## Hgd, Homogentisate 1,2-dioxygenase in Rattus norvegicus [G3V6C2]

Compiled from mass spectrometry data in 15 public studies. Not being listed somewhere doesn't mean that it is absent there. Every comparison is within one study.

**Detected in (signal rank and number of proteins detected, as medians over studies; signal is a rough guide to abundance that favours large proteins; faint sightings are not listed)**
• primary hepatocytes — #220 of 2200 (1 study)
• liver — #280 of 3500 (9 studies, middle half 190 to 370)
• kidney — #570 of 6200 (4 studies, 260 to 650)
• urine — #440 of 1900 (1 study)
• kidney tubules — #1000 of 5900 (1 study)
• glomerulus — #2400 of 6200 (1 study)

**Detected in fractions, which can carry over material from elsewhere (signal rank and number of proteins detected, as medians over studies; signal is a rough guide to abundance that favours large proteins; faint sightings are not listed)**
• juxtamedullary renal cortex, depleted of abundant proteins — #83 of 1500 (1 study)
• outer renal cortex, depleted of abundant proteins — #110 of 1500 (1 study)
• primary hepatocytes, culture medium — #150 of 720 (1 study)
• liver, microsomes — #420 of 5400 (1 study)

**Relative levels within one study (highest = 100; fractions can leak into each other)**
• kidney 100

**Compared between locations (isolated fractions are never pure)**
• brain vs liver [Rattus norvegicus]: quantified only in liver (n=3)
• kidney vs liver [Rattus norvegicus]: 1.5-fold lower (n=3)
• tubules vs glomeruli, after ex vivo perifusion [Rattus norvegicus]: 5.4-fold higher (n=3)
• lung vs kidney [Rattus norvegicus]: quantified only in kidney (n=4)
• testis vs kidney [Rattus norvegicus]: quantified only in kidney (n=4)
• testis vs liver [Rattus norvegicus]: quantified only in liver (n=3)